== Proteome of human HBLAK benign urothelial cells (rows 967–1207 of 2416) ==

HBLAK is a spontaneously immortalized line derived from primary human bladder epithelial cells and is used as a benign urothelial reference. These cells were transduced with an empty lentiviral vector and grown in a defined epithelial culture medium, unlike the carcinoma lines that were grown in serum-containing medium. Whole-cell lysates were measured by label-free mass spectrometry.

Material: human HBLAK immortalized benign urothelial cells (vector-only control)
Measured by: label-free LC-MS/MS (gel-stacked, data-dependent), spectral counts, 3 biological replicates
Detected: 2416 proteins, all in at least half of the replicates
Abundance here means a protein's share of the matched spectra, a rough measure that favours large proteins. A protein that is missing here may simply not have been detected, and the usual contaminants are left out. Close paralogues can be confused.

Rank	Gene	Accession	Protein	Amount (%)	Detected in
967	MAN1B1	Q9UKM7	Endoplasmic reticulum mannosyl-oligosaccharide 1,2-alpha-mannosidase	0.026	3/3
968	GRPEL1	Q9HAV7	GrpE protein homolog 1, mitochondrial	0.026	3/3
969	CNPY3	Q9BT09	Protein canopy homolog 3	0.026	3/3
970	DCAF1	Q9Y4B6	DDB1- and CUL4-associated factor 1	0.026	3/3
971	ZFR	Q96KR1	Zinc finger RNA-binding protein	0.026	3/3
972	FASTKD5	Q7L8L6	FAST kinase domain-containing protein 5, mitochondrial	0.026	3/3
973	SLC16A1	P53985	Monocarboxylate transporter 1	0.026	3/3
974	ADD1	P35611	Alpha-adducin	0.026	3/3
975	PDE12	Q6L8Q7	2',5'-phosphodiesterase 12	0.026	3/3
976	DPM1	O60762	Dolichol-phosphate mannosyltransferase subunit 1	0.026	3/3
977	PCCA	P05165	Propionyl-CoA carboxylase alpha chain, mitochondrial	0.026	3/3
978	IFI16	Q16666	Gamma-interferon-inducible protein 16	0.026	3/3
979	CTSA	P10619	Lysosomal protective protein	0.026	3/3
980	AUP1	Q9Y679	Lipid droplet-regulating VLDL assembly factor AUP1	0.026	3/3
981	CBR1	P16152	Carbonyl reductase [NADPH] 1	0.026	3/3
982	HMOX2	P30519	Heme oxygenase 2	0.026	3/3
983	NXF1	Q9UBU9	Nuclear RNA export factor 1	0.026	3/3
984	MANBA	O00462	Beta-mannosidase	0.026	3/3
985	RPL6	Q02878	Large ribosomal subunit protein eL6	0.026	3/3
986	RAB6A	P20340	Ras-related protein Rab-6A	0.026	3/3
987	MRPS23	Q9Y3D9	Small ribosomal subunit protein mS23	0.026	3/3
988	HINT2	Q9BX68	Adenosine 5'-monophosphoramidase HINT2	0.026	3/3
989	TJP1	Q07157	Tight junction protein 1	0.026	3/3
990	CAPNS1	P04632	Calpain small subunit 1	0.026	3/3
991	HTRA2	O43464	Serine protease HTRA2, mitochondrial	0.026	3/3
992	RAE1	P78406	mRNA export factor RAE1	0.026	3/3
993	MGST1	P10620	Microsomal glutathione S-transferase 1	0.026	3/3
994	FAM3C	Q92520	Protein FAM3C	0.026	3/3
995	EIF6	P56537	Eukaryotic translation initiation factor 6	0.026	3/3
996	RPRD2	Q5VT52	Regulation of nuclear pre-mRNA domain-containing protein 2	0.026	3/3
997	QKI	Q96PU8	KH domain-containing RNA-binding protein QKI	0.026	3/3
998	ADNP	Q9H2P0	Activity-dependent neuroprotector homeobox protein	0.026	3/3
999	HAX1	O00165	HCLS1-associated protein X-1	0.026	3/3
1000	MRPL1	Q9BYD6	Large ribosomal subunit protein uL1m	0.026	3/3
1001	PSMD6	Q15008	26S proteasome non-ATPase regulatory subunit 6	0.026	3/3
1002	DAZAP1	Q96EP5	DAZ-associated protein 1	0.026	3/3
1003	NUP58	Q9BVL2	Nucleoporin p58/p45	0.026	3/3
1004	EIF4G1	Q04637	Eukaryotic translation initiation factor 4 gamma 1	0.026	3/3
1005	RAB32	Q13637	Ras-related protein Rab-32	0.026	3/3
1006	ARPC1B	O15143	Actin-related protein 2/3 complex subunit 1B	0.026	3/3
1007	GBA1	P04062	Lysosomal acid glucosylceramidase	0.026	3/3
1008	H1-4	P10412	Histone H1.4	0.026	3/3
1009	RBM10	P98175	RNA-binding protein 10	0.026	3/3
1010	SEPTIN10	Q9P0V9	Septin-10	0.026	3/3
1011	TPM4	P67936	Tropomyosin alpha-4 chain	0.026	3/3
1012	S100A2	P29034	Protein S100-A2	0.026	3/3
1013	SCPEP1	Q9HB40	Retinoid-inducible serine carboxypeptidase	0.026	3/3
1014	GNAI1	P63096	Guanine nucleotide-binding protein G(i) subunit alpha-1	0.026	3/3
1015	RPS19	P39019	Small ribosomal subunit protein eS19	0.026	3/3
1016	LAP3	P28838	Cytosol aminopeptidase	0.026	3/3
1017	CAPZA1	P52907	F-actin-capping protein subunit alpha-1	0.026	3/3
1018	HTRA1	Q92743	Serine protease HTRA1	0.026	3/3
1019	RPL5	P46777	Large ribosomal subunit protein uL18	0.026	3/3
1020	PTPRK	Q15262	Receptor-type tyrosine-protein phosphatase kappa	0.026	3/3
1021	NFS1	Q9Y697	Cysteine desulfurase	0.026	3/3
1022	VIRMA	Q69YN4	Protein virilizer homolog	0.026	3/3
1023	TRIP11	Q15643	Thyroid receptor-interacting protein 11	0.026	3/3
1024	LRRC8C	Q8TDW0	Volume-regulated anion channel subunit LRRC8C	0.026	3/3
1025	KPNA4	O00629	Importin subunit alpha-3	0.026	3/3
1026	ALG2	Q9H553	Alpha-1,3/1,6-mannosyltransferase ALG2	0.026	3/3
1027	SNX3	O60493	Sorting nexin-3	0.026	3/3
1028	GNA11	P29992	Guanine nucleotide-binding protein subunit alpha-11	0.026	3/3
1029	PSMB5	P28074	Proteasome subunit beta type-5	0.026	3/3
1030	DBT	P11182	Lipoamide acyltransferase component of branched-chain alpha-keto acid dehydrogenase complex, mitochondrial	0.026	3/3
1031	THOC1	Q96FV9	THO complex subunit 1	0.026	3/3
1032	MYL12A	P19105	Myosin regulatory light chain 12A	0.026	3/3
1033	CRNKL1	Q9BZJ0	Crooked neck-like protein 1	0.026	3/3
1034	SUPT6H	Q7KZ85	Transcription elongation factor SPT6	0.026	3/3
1035	IPO7	O95373	Importin-7	0.026	3/3
1036	EIF5A	P63241	Eukaryotic translation initiation factor 5A-1	0.026	3/3
1037	DHCR7	Q9UBM7	7-dehydrocholesterol reductase	0.026	3/3
1038	PDS5B	Q9NTI5	Sister chromatid cohesion protein PDS5 homolog B	0.026	3/3
1039	ACOX3	O15254	Peroxisomal acyl-coenzyme A oxidase 3	0.026	3/3
1040	MYO6	Q9UM54	Unconventional myosin-VI	0.026	3/3
1041	FAM120A	Q9NZB2	Constitutive coactivator of PPAR-gamma-like protein 1	0.026	3/3
1042	RMDN1	Q96DB5	Regulator of microtubule dynamics protein 1	0.026	3/3
1043	FAT1	Q14517	Protocadherin Fat 1	0.026	3/3
1044	PLIN3	O60664	Perilipin-3	0.026	3/3
1045	UGDH	O60701	UDP-glucose 6-dehydrogenase	0.026	3/3
1046	PDLIM7	Q9NR12	PDZ and LIM domain protein 7	0.026	3/3
1047	BCKDHB	P21953	2-oxoisovalerate dehydrogenase subunit beta, mitochondrial	0.026	3/3
1048	HM13	Q8TCT9	Signal peptide peptidase	0.026	3/3
1049	LAMB2	P55268	Laminin subunit beta-2	0.024	3/3
1050	SLC25A1	P53007	Tricarboxylate transport protein, mitochondrial	0.024	3/3
1051	ERH	P84090	Enhancer of rudimentary homolog	0.024	3/3
1052	COPB1	P53618	Coatomer subunit beta	0.024	3/3
1053	SPCS3	P61009	Signal peptidase complex subunit 3	0.024	3/3
1054	SYPL1	Q16563	Synaptophysin-like protein 1	0.024	3/3
1055	SIL1	Q9H173	Nucleotide exchange factor SIL1	0.024	3/3
1056	ATP5MF	P56134	ATP synthase F(0) complex subunit f, mitochondrial	0.024	3/3
1057	TXNIP	Q9H3M7	Thioredoxin-interacting protein	0.024	3/3
1058	COPG2	Q9UBF2	Coatomer subunit gamma-2	0.024	3/3
1059	F11R	Q9Y624	Junctional adhesion molecule A	0.024	3/3
1060	SEH1L	Q96EE3	Nucleoporin SEH1	0.024	3/3
1061	MRPL17	Q9NRX2	Large ribosomal subunit protein bL17m	0.024	3/3
1062	WDR43	Q15061	WD repeat-containing protein 43	0.024	3/3
1063	RAB8A	P61006	Ras-related protein Rab-8A	0.024	3/3
1064	HNRNPH2	P55795	Heterogeneous nuclear ribonucleoprotein H2	0.024	3/3
1065	RPS12	P25398	Small ribosomal subunit protein eS12	0.024	3/3
1066	DPF2	Q92785	Zinc finger protein ubi-d4	0.024	3/3
1067	ARHGAP1	Q07960	Rho GTPase-activating protein 1	0.024	3/3
1068	COPS4	Q9BT78	COP9 signalosome complex subunit 4	0.024	3/3
1069	MPRIP	Q6WCQ1	Myosin phosphatase Rho-interacting protein	0.024	3/3
1070	NUDT5	Q9UKK9	ADP-sugar pyrophosphatase	0.024	3/3
1071	ASH2L	Q9UBL3	Set1/Ash2 histone methyltransferase complex subunit ASH2	0.024	3/3
1072	EBP	Q15125	3-beta-hydroxysteroid-Delta(8),Delta(7)-isomerase	0.024	3/3
1073	RBFOX2	O43251	RNA binding protein fox-1 homolog 2	0.024	3/3
1074	MAT2A	P31153	S-adenosylmethionine synthase isoform type-2	0.024	3/3
1075	NASP	P49321	Nuclear autoantigenic sperm protein	0.024	3/3
1076	SLC44A1	Q8WWI5	Choline transporter-like protein 1	0.024	3/3
1077	PBXIP1	Q96AQ6	Pre-B-cell leukemia transcription factor-interacting protein 1	0.024	3/3
1078	EIF3D	O15371	Eukaryotic translation initiation factor 3 subunit D	0.024	3/3
1079	EIF3E	P60228	Eukaryotic translation initiation factor 3 subunit E	0.024	3/3
1080	VCL	P18206	Vinculin	0.024	3/3
1081	DDX52	Q9Y2R4	Probable ATP-dependent RNA helicase DDX52	0.024	3/3
1082	NDUFAF2	Q8N183	NADH dehydrogenase [ubiquinone] 1 alpha subcomplex assembly factor 2	0.024	3/3
1083	SEC24B	O95487	Protein transport protein Sec24B	0.024	3/3
1084	BAIAP2	Q9UQB8	BAR/IMD domain-containing adapter protein 2	0.024	3/3
1085	POGZ	Q7Z3K3	Pogo transposable element with ZNF domain	0.024	3/3
1086	CHERP	Q8IWX8	Calcium homeostasis endoplasmic reticulum protein	0.024	3/3
1087	PSMD4	P55036	26S proteasome non-ATPase regulatory subunit 4	0.024	3/3
1088	TMX2	Q9Y320	Thioredoxin-related transmembrane protein 2	0.024	3/3
1089	PSEN1	P49768	Presenilin-1	0.024	3/3
1090	RAB3D	O95716	Ras-related protein Rab-3D	0.024	3/3
1091	PAICS	P22234	Bifunctional phosphoribosylaminoimidazole carboxylase/phosphoribosylaminoimidazole succinocarboxamide synthetase	0.024	3/3
1092	SLC4A7	Q9Y6M7	Sodium bicarbonate cotransporter 3	0.024	3/3
1093	ACADSB	P45954	Short/branched chain specific acyl-CoA dehydrogenase, mitochondrial	0.024	3/3
1094	NDUFA11	Q86Y39	NADH dehydrogenase [ubiquinone] 1 alpha subcomplex subunit 11	0.024	3/3
1095	CNTNAP1	P78357	Contactin-associated protein 1	0.024	3/3
1096	SERPINB2	P05120	Plasminogen activator inhibitor 2	0.024	3/3
1097	MIPEP	Q99797	Mitochondrial intermediate peptidase	0.024	3/3
1098	FADS2	O95864	Acyl-CoA 6-desaturase	0.024	3/3
1099	WDR18	Q9BV38	WD repeat-containing protein 18	0.024	3/3
1100	MMP9	P14780	Matrix metalloproteinase-9	0.024	3/3
1101	EEF1D	P29692	Elongation factor 1-delta	0.024	3/3
1102	RCOR1	Q9UKL0	REST corepressor 1	0.024	3/3
1103	KARS1	Q15046	Lysine--tRNA ligase	0.024	3/3
1104	MINPP1	Q9UNW1	Multiple inositol polyphosphate phosphatase 1	0.024	3/3
1105	PTPRA	P18433	Receptor-type tyrosine-protein phosphatase alpha	0.024	3/3
1106	NOL6	Q9H6R4	Nucleolar protein 6	0.024	3/3
1107	SEC22B	O75396	Vesicle-trafficking protein SEC22b	0.024	3/3
1108	SEC13	P55735	Protein SEC13 homolog	0.024	3/3
1109	SRP68	Q9UHB9	Signal recognition particle subunit SRP68	0.024	3/3
1110	RAB22A	Q9UL26	Ras-related protein Rab-22A	0.024	3/3
1111	MET	P08581	Hepatocyte growth factor receptor	0.024	3/3
1112	GSN	P06396	Gelsolin	0.024	3/3
1113	HK2	P52789	Hexokinase-2	0.024	3/3
1114	NUP50	Q9UKX7	Nuclear pore complex protein Nup50	0.024	3/3
1115	MAN2B1	O00754	Lysosomal alpha-mannosidase	0.024	3/3
1116	ACTR1A	P61163	Alpha-centractin	0.024	3/3
1117	PROCR	Q9UNN8	Endothelial protein C receptor	0.024	3/3
1118	RBM12B	Q8IXT5	RNA-binding protein 12B	0.024	3/3
1119	HSPH1	Q92598	Heat shock protein 105 kDa	0.024	3/3
1120	NPTN	Q9Y639	Neuroplastin	0.024	3/3
1121	LYPLA1	O75608	Acyl-protein thioesterase 1	0.024	3/3
1122	EIF4G2	P78344	Eukaryotic translation initiation factor 4 gamma 2	0.024	3/3
1123	MICOS13	Q5XKP0	MICOS complex subunit MIC13	0.024	3/3
1124	MARS1	P56192	Methionine--tRNA ligase, cytoplasmic	0.024	3/3
1125	CHCHD3	Q9NX63	MICOS complex subunit MIC19	0.024	3/3
1126	PTGES2	Q9H7Z7	Prostaglandin E synthase 2	0.024	3/3
1127	DDX50	Q9BQ39	ATP-dependent RNA helicase DDX50	0.024	3/3
1128	AHCTF1	Q8WYP5	Protein ELYS	0.024	3/3
1129	INTS5	Q6P9B9	Integrator complex subunit 5	0.024	3/3
1130	NOC2L	Q9Y3T9	Nucleolar complex protein 2 homolog	0.024	3/3
1131	RTCB	Q9Y3I0	RNA-splicing ligase RtcB homolog	0.024	3/3
1132	CDH3	P22223	Cadherin-3	0.024	3/3
1133	STT3B	Q8TCJ2	Dolichyl-diphosphooligosaccharide--protein glycosyltransferase subunit STT3B	0.024	3/3
1134	PAXBP1	Q9Y5B6	PAX3- and PAX7-binding protein 1	0.024	3/3
1135	MISP	Q8IVT2	Mitotic interactor and substrate of PLK1	0.024	3/3
1136	FBN2	P35556	Fibrillin-2	0.021	3/3
1137	GARS1	P41250	Glycine--tRNA ligase	0.021	3/3
1138	IBA57	Q5T440	Iron-sulfur cluster assembly factor IBA57, mitochondrial	0.021	3/3
1139	CSE1L	P55060	Exportin-2	0.021	2/3
1140	THOC6	Q86W42	THO complex subunit 6	0.021	3/3
1141	GAA	P10253	Lysosomal alpha-glucosidase	0.021	3/3
1142	CDC73	Q6P1J9	Parafibromin	0.021	3/3
1143	RDH13	Q8NBN7	Retinol dehydrogenase 13	0.021	3/3
1144	TMEM87A	Q8NBN3	Transmembrane protein 87A	0.021	3/3
1145	SLC33A1	O00400	Acetyl-coenzyme A transporter 1	0.021	3/3
1146	NME2	P22392	Nucleoside diphosphate kinase B	0.021	3/3
1147	JAG1	P78504	Protein jagged-1	0.021	3/3
1148	ASAH1	Q13510	Acid ceramidase	0.021	3/3
1149	GNAQ	P50148	Guanine nucleotide-binding protein G(q) subunit alpha	0.021	3/3
1150	LAMC1	P11047	Laminin subunit gamma-1	0.021	3/3
1151	CARM1	Q86X55	Histone-arginine methyltransferase CARM1	0.021	3/3
1152	NPLOC4	Q8TAT6	Nuclear protein localization protein 4 homolog	0.021	3/3
1153	NDUFA12	Q9UI09	NADH dehydrogenase [ubiquinone] 1 alpha subcomplex subunit 12	0.021	3/3
1154	BASP1	P80723	Brain acid soluble protein 1	0.021	3/3
1155	MICU1	Q9BPX6	Calcium uptake protein 1, mitochondrial	0.021	3/3
1156	DHRS1	Q96LJ7	Dehydrogenase/reductase SDR family member 1	0.021	3/3
1157	STX8	Q9UNK0	Syntaxin-8	0.021	3/3
1158	EFR3A	Q14156	Protein EFR3 homolog A	0.021	3/3
1159	STAT1	P42224	Signal transducer and activator of transcription 1-alpha/beta	0.021	3/3
1160	ADAM10	O14672	Disintegrin and metalloproteinase domain-containing protein 10	0.021	3/3
1161	NOL10	Q9BSC4	Nucleolar protein 10	0.021	3/3
1162	IRF2BPL	Q9H1B7	Probable E3 ubiquitin-protein ligase IRF2BPL	0.021	3/3
1163	CLPX	O76031	ATP-dependent clpX-like chaperone, mitochondrial	0.021	3/3
1164	RPS10	P46783	Small ribosomal subunit protein eS10	0.021	3/3
1165	DCTN2	Q13561	Dynactin subunit 2	0.021	3/3
1166	ALDH5A1	P51649	Succinate-semialdehyde dehydrogenase, mitochondrial	0.021	3/3
1167	RAB5B	P61020	Ras-related protein Rab-5B	0.021	3/3
1168	GOLGA2	Q08379	Golgin subfamily A member 2	0.021	3/3
1169	PSMB3	P49720	Proteasome subunit beta type-3	0.021	3/3
1170	PLP2	Q04941	Proteolipid protein 2	0.021	3/3
1171	SEC24C	P53992	Protein transport protein Sec24C	0.021	3/3
1172	SIRPA	P78324	Tyrosine-protein phosphatase non-receptor type substrate 1	0.021	3/3
1173	DUT	P33316	Deoxyuridine 5'-triphosphate nucleotidohydrolase, mitochondrial	0.021	3/3
1174	PSMB1	P20618	Proteasome subunit beta type-1	0.021	3/3
1175	COX4I1	P13073	Cytochrome c oxidase subunit 4 isoform 1, mitochondrial	0.021	3/3
1176	ZNF326	Q5BKZ1	DBIRD complex subunit ZNF326	0.021	3/3
1177	NUP43	Q8NFH3	Nucleoporin Nup43	0.021	3/3
1178	PPIC	P45877	Peptidyl-prolyl cis-trans isomerase C	0.021	3/3
1179	CDC23	Q9UJX2	Cell division cycle protein 23 homolog	0.021	3/3
1180	EIF2S1	P05198	Eukaryotic translation initiation factor 2 subunit 1	0.021	3/3
1181	MED23	Q9ULK4	Mediator of RNA polymerase II transcription subunit 23	0.021	3/3
1182	INTS14	Q96SY0	Integrator complex subunit 14	0.021	3/3
1183	SDCBP	O00560	Syntenin-1	0.021	3/3
1184	CORO1B	Q9BR76	Coronin-1B	0.021	3/3
1185	GOLPH3	Q9H4A6	Golgi phosphoprotein 3	0.021	3/3
1186	WDFY1	Q8IWB7	WD repeat and FYVE domain-containing protein 1	0.021	3/3
1187	SEC11A	P67812	Signal peptidase complex catalytic subunit SEC11A	0.021	3/3
1188	NUP214	P35658	Nuclear pore complex protein Nup214	0.021	3/3
1189	RRAS2	P62070	Ras-related protein R-Ras2	0.021	3/3
1190	BCLAF1	Q9NYF8	Bcl-2-associated transcription factor 1	0.021	3/3
1191	ALG1	Q9BT22	Chitobiosyldiphosphodolichol beta-mannosyltransferase	0.021	3/3
1192	PPIF	P30405	Peptidyl-prolyl cis-trans isomerase F, mitochondrial	0.021	3/3
1193	CHID1	Q9BWS9	Chitinase domain-containing protein 1	0.021	3/3
1194	TMEM192	Q8IY95	Transmembrane protein 192	0.021	3/3
1195	ARPC3	O15145	Actin-related protein 2/3 complex subunit 3	0.021	3/3
1196	NELFB	Q8WX92	Negative elongation factor B	0.021	3/3
1197	DYNLL1	P63167	Dynein light chain 1, cytoplasmic	0.021	3/3
1198	PDCD11	Q14690	Protein RRP5 homolog	0.021	3/3
1199	DGKA	P23743	Diacylglycerol kinase alpha	0.021	3/3
1200	STRAP	Q9Y3F4	Serine-threonine kinase receptor-associated protein	0.021	3/3
1201	MCM5	P33992	DNA replication licensing factor MCM5	0.021	3/3
1202	NDUFA8	P51970	NADH dehydrogenase [ubiquinone] 1 alpha subcomplex subunit 8	0.021	3/3
1203	CDK11B	P21127	Cyclin-dependent kinase 11B	0.021	3/3
1204	SNW1	Q13573	SNW domain-containing protein 1	0.021	3/3
1205	PICALM	Q13492	Phosphatidylinositol-binding clathrin assembly protein	0.021	3/3
1206	CTR9	Q6PD62	RNA polymerase-associated protein CTR9 homolog	0.021	3/3
1207	EIF3F	O00303	Eukaryotic translation initiation factor 3 subunit F	0.021	3/3